## Lsg1 – Large subunit GTPase 1 homolog in Rattus norvegicus [Q5BJT6]

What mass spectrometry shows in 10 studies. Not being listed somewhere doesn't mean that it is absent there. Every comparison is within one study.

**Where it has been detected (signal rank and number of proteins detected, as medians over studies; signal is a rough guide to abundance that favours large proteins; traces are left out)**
R28 cells	no. 960 of 4200 (1 study)
heart primordium	no. 2000 of 7200 (1 study)
INS-1 832/13 cells	no. 1700 of 3200 (1 study)
primitive heart tube	no. 2600 of 7100 (1 study)
Sertoli cells	no. 3000 of 4400 (1 study)
INS-1E cells	no. 4600 of 10000 (1 study)
bone marrow mesenchymal stromal cells	no. 4000 of 7300 (1 study)
cultured neuronal cells	no. 4000 of 6300 (1 study)
NR8383 cells	no. 4100 of 6000 (1 study)
heart	no. 4500 of 6700 (1 study)

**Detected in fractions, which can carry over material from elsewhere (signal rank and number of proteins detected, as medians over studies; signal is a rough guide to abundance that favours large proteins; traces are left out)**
INS-1E cells, nucleus	no. 2100 of 9300 (1 study)

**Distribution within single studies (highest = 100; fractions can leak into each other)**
fractions of INS-1E cells: nucleus 100, membranes 51, whole 24, cytoplasm 3

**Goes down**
hippocampus of 8.5-month-old male rats | NHE6 knockout vs wild type | 1.5× (n=7)

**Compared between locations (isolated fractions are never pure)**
Rattus norvegicus INS-1E cells | cytoplasm vs total lysate | 10× lower (n=3)
Rattus norvegicus INS-1E cells | membrane fraction vs total lysate | 1.7× higher (n=3)
Rattus norvegicus INS-1E cells | nucleus vs total lysate | 3.9× higher (n=3)